PF03932 family protein CutC (cutC) in Escherichia coli

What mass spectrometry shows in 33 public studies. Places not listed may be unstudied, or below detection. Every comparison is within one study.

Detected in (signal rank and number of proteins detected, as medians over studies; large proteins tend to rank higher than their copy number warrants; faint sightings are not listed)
biofilm — #1100 of 2400 (1 study)
cultured cells — #1100 of 2100 (28 studies, middle half 960 to 1200)
cultured cells (Escherichia coli with Escherichia virus T7) — #1500 of 2700 (1 study)
cultured cells (Escherichia coli with Escherichia phage hildybeyeler) — #1500 of 2400 (1 study)

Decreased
periplasmic hGH production (Hbp signal peptide) vs empty vector, in Escherichia coli W3110 Δrha cells carrying a rhamnose-inducible expression vector, grown in LB: quantified only in empty vector (n=3)
periplasmic hGH production (OmpA signal peptide) vs empty vector, in Escherichia coli W3110 Δrha cells carrying a rhamnose-inducible expression vector, grown in LB: quantified only in empty vector (n=3)
periplasmic hGH production (PhoA signal peptide) vs empty vector, in Escherichia coli W3110 Δrha cells carrying a rhamnose-inducible expression vector, grown in LB: quantified only in empty vector (n=3)
5x rnpA49 amplification vs rnpA49 parent, both at 30 C, in Escherichia coli K-12 MG1655 cultures: 1.4x (n=2)
corramycin (0.125x MIC) vs DMSO, in Escherichia coli ATCC 25922 cells grown in LB to early stationary phase: 1.5x (n=4)
glucose plus casamino acids vs glucose only, strain LY177, in Escherichia coli cells grown in M9 minimal medium: 1.6x (n=3)